# Drosophila melanogaster RE12410p (Dmel\CG10911) [Q7JW48]

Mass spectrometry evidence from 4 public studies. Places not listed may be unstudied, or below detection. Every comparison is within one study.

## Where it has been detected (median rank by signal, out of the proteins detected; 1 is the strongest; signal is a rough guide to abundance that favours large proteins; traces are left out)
  whole body [no. 620 of 4300 (2 studies, 340 to 910)]
  midgut [no. 1400 of 2400 (1 study)]

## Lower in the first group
  dissected guts of adult male Drosophila melanogaster | P. entomophila infection (6 h) vs uninfected | 3.2x (n=5)
  dissected guts of adult male Drosophila melanogaster | P. entomophila infection (16 h) vs uninfected | 6.3x (n=5)
  dissected guts of adult female Drosophila melanogaster | P. entomophila infection (16 h) vs uninfected | 9.4x (n=5)